Mus musculus 1110059G10Rik Uncharacterized protein KIAA1143 homolog

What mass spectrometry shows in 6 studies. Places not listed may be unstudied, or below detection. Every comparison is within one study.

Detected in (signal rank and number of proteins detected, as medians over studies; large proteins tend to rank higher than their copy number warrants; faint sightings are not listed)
- induced regulatory T cells	no. 1400 of 3800 (1 study)
- Th17 cells	no. 2200 of 6000 (1 study)
- intestinal crypts	no. 2200 of 4100 (1 study)
- spleen T cells	no. 2300 of 3300 (1 study)
- ML-1 cells	no. 3300 of 7000 (1 study)
- lung	no. 5700 of 9700 (1 study)